## Bos taurus RPL38, Large ribosomal subunit protein eL38

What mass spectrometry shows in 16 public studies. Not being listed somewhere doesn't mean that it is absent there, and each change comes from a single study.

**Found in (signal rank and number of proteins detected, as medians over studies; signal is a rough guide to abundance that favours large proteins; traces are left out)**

• granulosa cells: #500 of 4100 (1 study)
• cumulus cells: #410 of 2100 (1 study)
• MDBK cells (Bos taurus with Caprine alphaherpesvirus 1): #500 of 3100 (1 study)
• myoblasts: #630 of 4800 (1 study)
• MDBK cells: #530 of 3100 (1 study)
• endometrial epithelial cells: #430 of 1700 (1 study)
• corpus luteum: #560 of 1700 (1 study)
• rumen epithelium: #960 of 3000 (1 study)
• blastocyst: #850 of 2200 (2 studies, 370 to 1300)
• anterior pituitary: #1300 of 3800 (1 study)
• arcuate nucleus: #1400 of 4300 (1 study)
• testis: #1400 of 4400 (1 study)
• kidney: #1800 of 5200 (1 study)

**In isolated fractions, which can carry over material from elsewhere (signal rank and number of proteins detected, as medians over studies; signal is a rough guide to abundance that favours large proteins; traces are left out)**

• uterine fluid, extracellular vesicles: #410 of 2100 (1 study)
• heart, mitochondria: #840 of 3500 (1 study)

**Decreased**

• estrous cycle day 8-12 vs day 5-7 — corpus luteum of German Fleckvieh dairy cows — 2.2-fold (n=8)

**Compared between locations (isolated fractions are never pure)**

• outer cortex region 1 vs outer cortex region 2 — insoluble fraction of lens cortex fiber cells from bovine lenses — 3.6-fold higher (n=4)